**ANXA11 Annexin, Macaca mulatta**

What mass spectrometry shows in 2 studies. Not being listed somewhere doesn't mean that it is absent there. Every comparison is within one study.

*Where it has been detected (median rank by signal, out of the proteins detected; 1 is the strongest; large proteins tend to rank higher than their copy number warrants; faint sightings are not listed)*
cecum [no. 310 of 6500 (1 study)]
aortic arch [no. 280 of 4800 (1 study)]
thymus [no. 370 of 6800 (1 study)]
lung [no. 390 of 6200 (1 study)]
spleen [no. 410 of 6400 (1 study)]
carotid artery [no. 340 of 4500 (1 study)]
stomach [no. 440 of 6600 (1 study)]
duodenum [no. 420 of 5900 (1 study)]
fallopian tube [no. 460 of 6400 (1 study)]
ileocecum [no. 430 of 5300 (1 study)]
femoral artery [no. 400 of 3500 (1 study)]
uterus [no. 560 of 4800 (1 study)]
heart [no. 490 of 3300 (1 study)]
femoral vein [no. 490 of 3300 (1 study)]
kidney [no. 670 of 5900 (1 study)]
pituitary gland [no. 790 of 7200 (1 study)]
skin of back [no. 700 of 5300 (1 study)]
adrenal gland [no. 840 of 7100 (1 study)]
thyroid gland [no. 710 of 5000 (1 study)]
ovary [no. 690 of 4400 (1 study)]
facial skin [no. 610 of 3400 (1 study)]
skeletal muscle [no. 510 of 2000 (1 study)]
pancreas [no. 850 of 5300 (1 study)]
hippocampus [no. 890 of 5800 (1 study)]
superior temporal gyrus [no. 1200 of 6000 (1 study)]
frontal pole [no. 1400 of 6000 (1 study)]
supramarginal gyrus [no. 1500 of 6200 (1 study)]
seminal plasma [no. 810 of 1600 (1 study)]
hypothalamus [no. 1800 of 6100 (1 study)]
liver [no. 1800 of 4900 (1 study)]